# Saccharomyces cerevisiae CHD1 Chromo domain-containing protein 1

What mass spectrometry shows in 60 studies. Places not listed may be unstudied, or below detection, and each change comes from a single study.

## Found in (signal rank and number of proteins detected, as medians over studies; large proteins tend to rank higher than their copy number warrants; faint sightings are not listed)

- cultured cells  no. 1300 of 3500 (52 studies, middle half 1000 to 1800)

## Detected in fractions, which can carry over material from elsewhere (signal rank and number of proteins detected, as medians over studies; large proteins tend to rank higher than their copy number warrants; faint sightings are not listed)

- cultured cells, chromatin  no. 22 of 4300 (2 studies, 10 to 33)
- cultured cells, crude membranes  no. 410 of 3500 (1 study)
- cultured cells, nucleus  no. 550 of 3400 (2 studies, 180 to 920)
- cultured cells, carbonate-washed membranes  no. 600 of 2900 (1 study)
- cultured cells, ER membranes, Rtn1 immunoisolation  no. 620 of 2300 (1 study)
- cultured cells, mitochondria  no. 730 of 3000 (1 study)
- cultured cells, insoluble fraction  no. 770 of 3300 (1 study)
- cultured cells, 24,000 g pellet  no. 790 of 3400 (1 study)
- cultured cells, ER membranes, Elo3 immunoisolation  no. 630 of 2100 (1 study)
- cultured cells, 12,000 g pellet  no. 930 of 3600 (1 study)
- cultured cells, 78,000 g pellet  no. 840 of 2800 (1 study)

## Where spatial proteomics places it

- nucleus  yeast cells

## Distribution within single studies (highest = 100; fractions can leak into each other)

- fractions of cultured cells: 24,000 g pellet 100, 12,000 g pellet 88, 6,000 g pellet 74, 78,000 g pellet 66, down to cytosol 7

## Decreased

- soluble fraction of Saccharomyces cerevisiae cultures | 46 °C for 30 min vs 25 °C | quantified only in 25 °C (n=3)
- chromatin fraction of alpha-factor G1-arrested Saccharomyces cerevisiae cells | Zeocin vs untreated, in wild-type cells | 2.3-fold (n=3)

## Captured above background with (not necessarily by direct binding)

- affinity purifications of Sgo1-6His-3Flag from Saccharomyces cerevisiae cells arrested in benomyl vs affinity purifications from Saccharomyces cerevisiae cells arrested in benomyl | Sgo1-6His-3Flag pull-down vs untagged control | quantified only in wild-type Sgo1 (n=3)

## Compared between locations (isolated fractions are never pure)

- high-speed sedimentation fractions of cross-linked lysate of Saccharomyces cerevisiae cells expressing Myc-tagged Tpk3 | pellet vs supernatant fraction, unstressed | 5.4-fold higher (n=3)

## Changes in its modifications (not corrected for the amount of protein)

- S1300 phosphorylation (P32657): Saccharomyces cerevisiae cells grown in synthetic dextrose complete medium | rapamycin for 1 h vs untreated, in npr1 deletion cells | 2.7-fold higher (n=3)
- S1336 phosphorylation (P32657): Saccharomyces cerevisiae cells grown in SD medium | 8 days of starvation vs exponential growth, both untreated | 2.6-fold lower (n=3)
- S1339 phosphorylation (P32657): Saccharomyces cerevisiae cells grown in SD medium | heat shock vs exponential growth, both untreated | 4.4-fold higher (n=3)
- S1361 phosphorylation (P32657): Saccharomyces cerevisiae wild-type cells grown in synthetic dextrose complete medium | nitrogen starvation vs exponential growth, wild type | 1.6-fold higher (n=6)
- S36 phosphorylation (P32657): Saccharomyces cerevisiae cells grown in SD medium | 8 days of starvation vs exponential growth, both untreated | 2.1-fold higher (n=3)
- S987 phosphorylation (P32657): Saccharomyces cerevisiae BY4741 cells | starvation vs exponential growth | 3.4-fold lower (n=2)
- S989 phosphorylation (P32657): Saccharomyces cerevisiae BY4741 cells | starvation vs exponential growth | 3.2-fold lower (n=2)
- T1232 phosphorylation (P32657): Saccharomyces cerevisiae wild-type cells grown in synthetic dextrose complete medium | nitrogen starvation vs exponential growth, wild type | 1.9-fold lower (n=6)
- T1302 phosphorylation (P32657): Saccharomyces cerevisiae cells grown in synthetic dextrose complete medium | rapamycin for 1 h vs untreated, in npr1 deletion cells | 2.8-fold higher (n=3)
- T1302 phosphorylation (P32657): Saccharomyces cerevisiae cells grown in SD medium | 8 days of starvation vs exponential growth, both untreated | 1.9-fold higher (n=3)
- T1302 phosphorylation (P32657): Saccharomyces cerevisiae cells grown in SD medium | heat shock vs exponential growth, both untreated | quantified only in exponential untreated (n=3)
- T1302 phosphorylation (P32657): Saccharomyces cerevisiae wild-type cells grown in synthetic dextrose complete medium | nitrogen starvation vs exponential growth, wild type | 2.6-fold higher (n=6)
- T1302 phosphorylation (P32657): Saccharomyces cerevisiae BY4741 cells | starvation vs exponential growth | 15-fold higher (n=2)
- T482 phosphorylation (P32657): Saccharomyces cerevisiae wild-type cells grown in synthetic dextrose complete medium | nitrogen starvation vs exponential growth, wild type | 3.4-fold higher (n=6)